## PUB44, U-box domain-containing protein 44 in Arabidopsis thaliana

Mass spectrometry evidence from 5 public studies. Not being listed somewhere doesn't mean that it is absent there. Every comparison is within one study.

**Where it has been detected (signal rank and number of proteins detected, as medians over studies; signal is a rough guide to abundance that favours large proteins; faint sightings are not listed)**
root; #3400 of 7800 (2 studies, 2600 to 4200)
whole plant; #4800 of 10000 (1 study)
seed; #4500 of 7800 (1 study)

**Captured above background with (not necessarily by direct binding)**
YFP-RH3 pull-down vs untransformed control, Pst DC3000 (HopZ1a) inoculated, in anti-GFP pull-downs from leaves of adult Arabidopsis thaliana plants inoculated with Pseudomonas syringae pv. tomato DC3000 (HopZ1a): 3.4-fold (n=3)